Title: Homo sapiens Calcium/calmodulin-dependent protein kinase kinase 1 (CAMKK1)

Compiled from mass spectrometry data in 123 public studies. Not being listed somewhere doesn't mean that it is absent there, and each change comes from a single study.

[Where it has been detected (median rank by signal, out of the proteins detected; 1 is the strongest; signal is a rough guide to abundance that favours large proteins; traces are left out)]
prefrontal cortex	no. 1000 of 8500 (1 study)
CA1 region of hippocampus	no. 1100 of 5300 (1 study)
temporal cortex	no. 1300 of 4800 (2 studies, 1200 to 1400)
perirhinal cortex	no. 1300 of 4900 (1 study)
premotor cortex	no. 1200 of 3700 (1 study)
entorhinal cortex	no. 1400 of 4800 (1 study)
iPSC-derived dopaminergic neurons	no. 2000 of 8800 (1 study)
white matter	no. 1400 of 4700 (2 studies, 1300 to 1500)
middle temporal gyrus	no. 1200 of 3200 (1 study)
sensorimotor cortex	no. 1300 of 3200 (1 study)
dentate gyrus	no. 1600 of 4900 (1 study)
substantia nigra	no. 1600 of 5000 (2 studies, 1300 to 2000)
cerebral cortex	no. 1700 of 5500 (5 studies, 1300 to 2600)
temporal lobe	no. 1600 of 3800 (1 study)
amygdala	no. 1100 of 1700 (1 study)
hippocampus	no. 1800 of 4200 (3 studies, 1000 to 1800)
frontal cortex	no. 1800 of 3900 (4 studies, 1200 to 2700)
motor cortex	no. 1700 of 3000 (1 study)
2-cell embryo	no. 2500 of 6100 (1 study)
parietal cortex	no. 2000 of 3700 (1 study)
brain	no. 2100 of 4300 (4 studies, 290 to 2800)
germinal vesicle oocytes	no. 2600 of 6000 (1 study)
occipital cortex	no. 2100 of 3800 (1 study)
cerebellum	no. 2200 of 3800 (1 study)
SaOS-2 cells	no. 3300 of 7000 (1 study)
hippocampal graft (Homo sapiens with Mus musculus)	no. 3500 of 7600 (1 study)
LS180 cells	no. 4400 of 11000 (1 study)
A549 cells (Homo sapiens with Influenza A virus)	no. 4000 of 8600 (1 study)
Mast97 cells	no. 4200 of 8700 (1 study)
A549 cells	no. 4000 of 7400 (4 studies, 2900 to 5900)
medulloblastoma	no. 4200 of 8200 (1 study)
medulloblastoma tumor	no. 4200 of 8300 (1 study)
U-87 MG cells	no. 4300 of 7900 (2 studies, 4000 to 4500)
U2OS cells	no. 4500 of 8700 (3 studies, 3500 to 5700)
iPSC-derived cardiomyocytes	no. 3800 of 6000 (1 study)
blastocyst	no. 3700 of 5800 (1 study)
HEK293 cells	no. 4500 of 8200 (11 studies, middle half 4000 to 4800)
articular chondrocytes	no. 4300 of 7200 (1 study)
MEL202 R625G-DEG cells	no. 4500 of 7900 (1 study)
PC-3 cells	no. 4600 of 8300 (2 studies, 4500 to 4800)
prostate cancer cells	no. 5000 of 9600 (1 study)
KCNR cells	no. 4800 of 8700 (1 study)
A-498 cells	no. 4400 of 7400 (1 study)
MAST109 cells	no. 4800 of 8700 (1 study)
QBI-293 cells	no. 4400 of 7000 (1 study)
mesenchymal stem cells	no. 4200 of 6300 (1 study)
induced neurons	no. 4800 of 8000 (2 studies, 4000 to 5600)
GP2d cells	no. 4400 of 6700 (1 study)
GSC456 glioblastoma stem cells	no. 4600 of 7000 (1 study)
foreskin fibroblasts	no. 4700 of 7200 (1 study)
T-ALL cells	no. 4800 of 7500 (1 study)
IMR-90 cells	no. 5200 of 8500 (1 study)
HEK293T cells	no. 5000 of 7800 (9 studies, middle half 4800 to 5900)
Flp-In 293 cells	no. 5000 of 7700 (1 study)
NB1 cells	no. 5300 of 8300 (2 studies, 4000 to 6600)
Merkel cell carcinoma xenograft tumor (Homo sapiens with Mus musculus)	no. 6000 of 11000 (1 study)
kidney tubular epithelial cells	no. 5700 of 9200 (1 study)
T-REx-293 cells	no. 5700 of 8900 (1 study)
PANC-1 cells	no. 5300 of 7800 (1 study)
HaCaT cells	no. 5700 of 9000 (2 studies, 5400 to 6000)
Huh7 cells	no. 6300 of 11000 (1 study)
HT-1080 cells	no. 5700 of 8900 (1 study)
HCT116 cells	no. 6400 of 11000 (1 study)
LNCaP cells	no. 5800 of 8800 (1 study)

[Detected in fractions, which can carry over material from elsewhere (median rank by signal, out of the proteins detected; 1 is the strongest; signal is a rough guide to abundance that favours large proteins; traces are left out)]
angular gyrus, sarkosyl-insoluble fraction	no. 440 of 7500 (1 study)
frontal cortex, sarkosyl-insoluble fraction	no. 400 of 2100 (1 study)
cerebral cortex, insoluble fraction	no. 350 of 1200 (1 study)
cerebral cortex, synaptoneurosomes	no. 1000 of 5400 (1 study)
angular gyrus, Sarkosyl-soluble fraction	no. 950 of 4000 (1 study)

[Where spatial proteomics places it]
cytosol	U2OS cells, Flp-In 293 cells, HEK293 cells, A549 cells

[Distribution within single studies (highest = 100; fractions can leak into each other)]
pleura cancer cell lines 100, thyroid cancer cells 79, kidney cancer cell lines 63, esophagus cancer cell lines 40, down to endometrium cancer cell lines 21
SK-BR-3 cells 100, HCC1569 cells 37, LCC2 cells 36, HCC1954 cells 34, down to HCC1937 cells 22
SUM149PT cells 100, HCC1419 cells 98, T47D cells 93, MDA-MB-157 cells 74, down to CAL-51 cells 48
SUM185PE cells 100, HCC1599 cells 92, HCC2157 cells 80, BT-549 cells 54, down to MDA-MB-453 cells 38
RPMI-8402 cells 100, P12-ICHIKAWA cells 93, KARPAS-45 cells 92, MOLT-4 cells 86, down to 697 cells 26
HEK293T cells 100, U2OS cells 87, HCT116 cells 44, RPE1 cells 42
SNU-387 cells 100, SNU-182 cells 57, PH5CH hepatocytes 45, HLF cells 22, down to HepG2 cells 1
SNU-387 cells 100, SNU-182 cells 56, PH5CH cells 45, PH5CM-LTb1 cells 39, down to HepG2 cells 1

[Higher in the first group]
human ASC/TERT1 adipose-derived mesenchymal stem cells carrying a control shRNA vector; osteogenic induction for 14 days vs growth medium (day 0), control shRNA cells: 2.1x (n=3)
primary B cells isolated from human peripheral blood and cultured; EBV infection (2 days) vs uninfected: 2.1x (n=3)
10-week cortical organoids differentiated from human induced pluripotent stem cells vs human induced pluripotent stem cells (UCLiOO017-A-1 line); cortical organoids (IDMA medium) vs undifferentiated iPSCs: quantified only in IDMA organoid (n=3)
human HCT116 cells with auxin-inducible degron-tagged UPF1; auxin-induced UPF1 depletion (12 h) vs DMSO: 1.5x (n=3)
human HCT116 cells with auxin-inducible degron-tagged UPF1; auxin-induced UPF1 depletion (18 h) vs DMSO: 1.9x (n=5)
human HCT116 cells with auxin-inducible degron-tagged UPF1; auxin-induced UPF1 depletion (24 h) vs DMSO: 2x (n=4)
human HT-1080 fibrosarcoma cells; RSL3 vs vehicle (DMSO): 1.5x (n=3)
human hiPSC-derived Ngn2-induced neurons vs human hiPSCs; Ngn2-induced neurons (18 days) vs hiPSCs: 9.1x (n=2)
H9 human embryonic stem cells differentiating into induced neurons by NGN2 induction; day 1 vs day 0 of neuronal differentiation: 2.1x (n=2)
H9 human embryonic stem cells differentiating into induced neurons by NGN2 induction; day 2 vs day 0 of neuronal differentiation: 2x (n=2)
H9 human embryonic stem cells differentiating into induced neurons by NGN2 induction; day 4 vs day 0 of neuronal differentiation: 2.2x (n=2)
H9 human embryonic stem cells differentiating into induced neurons by NGN2 induction; day 6 vs day 0 of neuronal differentiation: 2.3x (n=2); this study has 3 more such comparisons
human iPSC-derived cells carrying doxycycline-inducible NGN2, cultured feeder-free; day 7 of neuronal induction vs undifferentiated iPSCs: 4.4x (n=3)
human iPSC-derived cells carrying doxycycline-inducible NGN2, cultured feeder-free; day 14 of neuronal induction vs undifferentiated iPSCs: 4.1x (n=3)
human NGN3-inducible iPSC-derived neurons (NGN3m line) differentiated in culture; day 5 vs day 3 of doxycycline-induced NGN3 differentiation: 1.6x (n=3)
human OVCAR3 ovarian cancer cells; wheldone (1 µM, 24 h) vs DMSO: 1.6x (n=3)
in vitro differentiated human SGBS adipocytes; 10 µM TBBPA vs DMSO (8 days): 1.8x (n=4)
in vitro differentiated human SGBS adipocytes; 10 µM TCBPA vs DMSO (8 days): 1.8x (n=4)
intact dorsal forebrain-enriched telencephalic organoids grown from human H9 embryonic stem cells; day 60 vs day 40: 1.3x (n=3)

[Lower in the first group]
primary B cells isolated from human peripheral blood and cultured; EBV infection (28 days) vs uninfected: 2.4x (n=3)
human Daoy medulloblastoma cells; LIN28B siRNA vs non-targeting control siRNA: 2.1x (n=3)
human HEK293 wild-type cells; hypoxia (1% O2, 1 week) vs normoxia (21% O2): 1.7x (n=3)
human HEK293T cells; chronic heat stress 39 °C for 4 days vs 37 °C, wild type: 3x (n=3)
NP-40-soluble fraction of human IMR90 lung fibroblasts; replicative senescent vs proliferative, both ATP-supplemented: 1.7x (n=4)
human induced pluripotent stem cells 201B7 vs human dermal fibroblasts HDF1388 in culture; iPSC 201B7 vs parental dermal fibroblasts: 1.6x (n=3)
human LNCaP cells grown in charcoal-stripped serum medium; 10 nM R1881 vs ethanol vehicle: 2.4x (n=3)
human MCF7 breast cancer cells; tamoxifen-resistant (TAMR) vs parental, both serum-starved and unstimulated: 1.8x (n=3)
human MCF7 breast cancer cells; long-term estrogen-deprived (LTED) cells in their own estrogen-free medium vs parental cells in normal medium: 5x (n=3)
human MCF7 breast cancer cells; tamoxifen-resistant (TAMR) cells with 4-hydroxytamoxifen vs parental cells in normal medium: 2x (n=3)
human NCI-H1944 lung adenocarcinoma cells; IFN-γ (48 h) vs no IFN-γ, both with PTP4A1 siRNA: 1.4x (n=3)
human NCI-H660 cells; compound T (48 h) vs DMSO: quantified only in H660 DMSO (n=3)
human PANC-1 pancreatic cancer cells; RMC-7977 (168 h) vs DMSO: 1.5x (n=3)
in vitro differentiated human SGBS adipocytes; rosiglitazone vs DMSO (4 days): 2x (n=4)
in vitro differentiated human SGBS adipocytes; 10 µM TBBPS vs DMSO (8 days): 2.8x (n=4)
in vitro differentiated human SGBS adipocytes; 10 µM TCBPS vs DMSO (8 days): 2.3x (n=4)
human SK-N-BE2 neuroblastoma cells expressing Cas9; MPP8 knockout vs non-targeting control: quantified only in NTC control (n=3)
human SW1222 colorectal cancer cells; hypoxia vs normoxia, both at pH 6.4: 1.7x (n=3)
human SW1222 colorectal cancer cells; acidic pH 6.4 vs pH 7.4, both in hypoxia: 1.8x (n=3)
laser-microdissected grey matter of temporal cortex from human post-mortem brain; semantic dementia vs non-demented controls: 1.7x (n=22)

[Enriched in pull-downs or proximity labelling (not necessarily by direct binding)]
streptavidin pull-downs from human HEK293T (Flp-In T-REx 293) cells with tetracycline-induced expression of the biotin ligase BirA*, grown with biotin; PSMA4-BirA* pull-down vs BirA* alone: 3.4x (n=4)
streptavidin pull-downs from human HEK293T (Flp-In T-REx 293) cells with tetracycline-induced expression of the biotin ligase BirA*, grown with biotin; PSMC2-BirA* pull-down vs BirA* alone: 30x (n=4)
streptavidin pull-downs from human RPE1 cells; XO44 probe vs DMSO without probe: quantified only in RPE1 XO44 (n=2)

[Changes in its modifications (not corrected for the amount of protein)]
S100 phosphorylation (Q8N5S9): human HaCaT cells; 10% serum (10 min) vs untreated: 3.1x lower (n=4)
S111 phosphorylation (Q8N5S9): human HaCaT cells; 10% serum (10 min) vs untreated: 7.7x higher (n=4)
S117 phosphorylation (Q8N5S9): human ML-1 cells; 10% serum (10 min) vs untreated: 3.4x higher (n=4)
S458 phosphorylation (Q8N5S9): human ACHN kidney cancer cells with RICTOR shRNA vs human ACHN kidney cancer cells with scrambled shRNA; RICTOR shRNA vs scrambled shRNA, both not irradiated: 2.2x lower (n=4)
S458 phosphorylation (Q8N5S9): human BT-474 cells; 10% serum (10 min) vs untreated: 1.5x higher (n=4)
S458 phosphorylation (Q8N5S9): human DLD-1 cells; 10% serum (10 min) vs untreated: 3.1x higher (n=4)
S458 phosphorylation (Q8N5S9): human HaCaT cells; 10% serum (10 min) vs untreated: 4.9x higher (n=4)
S458 phosphorylation (Q8N5S9): human HCT116 cells; Salmonella infection (30 min) vs uninfected: 2.5x higher (n=3)
S458 phosphorylation (Q8N5S9): human hepatocellular carcinoma cells, phosphopeptide-enriched; glucagon vs vehicle: quantified only in glucagon (n=4)
S458 phosphorylation (Q8N5S9): human MIA PaCa-2 cells; 10% serum (10 min) vs untreated: 6x higher (n=4)
S458 phosphorylation (Q8N5S9): human OVCAR5 ovarian cancer cells; cisplatin for 24 h vs untreated, V5 control cells: 2.1x lower (n=4)
S458 phosphorylation (Q8N5S9): human OVCAR5 ovarian cancer cells; cisplatin for 24 h vs untreated, V5-CT45 cells: 3.2x lower (n=4)
S458 phosphorylation (Q8N5S9): human retinal pigment epithelial cells; okadaic acid vs untreated: 1.3x lower (n=3)
S475 phosphorylation (Q8N5S9): human ACHN kidney cancer cells with RICTOR shRNA vs human ACHN kidney cancer cells with scrambled shRNA; RICTOR shRNA vs scrambled shRNA, both not irradiated: 2.8x lower (n=4)
S475 phosphorylation (Q8N5S9): human HaCaT cells; 10% serum (10 min) vs untreated: 11x higher (n=4)
S475 phosphorylation (Q8N5S9): human hepatocellular carcinoma cells, phosphopeptide-enriched; glucagon vs vehicle: quantified only in glucagon (n=4)
S475 phosphorylation (Q8N5S9): human MIA PaCa-2 cells; 10% serum (10 min) vs untreated: 5.1x higher (n=4)
S52 phosphorylation (Q8N5S9): human DLD-1 cells; 10% serum (10 min) vs untreated: 3.6x higher (n=4)
S52 phosphorylation (Q8N5S9): human HaCaT cells; 10% serum (10 min) vs untreated: 2.6x higher (n=4)
S52 phosphorylation (Q8N5S9): human MIA PaCa-2 cells; 10% serum (10 min) vs untreated: 1.8x higher (n=4)
S52 phosphorylation (Q8N5S9): human ML-1 cells; 10% serum (10 min) vs untreated: 1.6x higher (n=4)
S52 phosphorylation (Q8N5S9): human OVCAR5 ovarian cancer cells; cisplatin for 24 h vs untreated, V5-CT45 cells: quantified only in CT45 untreated (n=4)
S52 phosphorylation (Q8N5S9): human RPE-1 retinal pigment epithelial cells; kinase-dead DYRK1A(K188R)-SFB vs wild-type DYRK1A-SFB overexpression: 1.3x higher (n=4)
S52 phosphorylation (Q8N5S9): differentiated human SGBS adipocytes at day 12 vs human SGBS preadipocytes; differentiated adipocytes (solvent) vs preadipocytes: quantified only in preadipocytes (n=4)
S74 phosphorylation (Q8N5S9): human BT-474 cells; 10% serum (10 min) vs untreated: 2.4x lower (n=4)
S74 phosphorylation (Q8N5S9): human HaCaT cells; 10% serum (10 min) vs untreated: 1.8x higher (n=4)
S74 phosphorylation (Q8N5S9): human MIA PaCa-2 cells; 10% serum (10 min) vs untreated: 2.1x higher (n=4)
T93 phosphorylation (Q8N5S9): human HaCaT cells; 10% serum (10 min) vs untreated: 2.3x higher (n=4)
Y91 phosphorylation (Q8N5S9): human DLD-1 cells; 10% serum (10 min) vs untreated: 3.3x lower (n=4)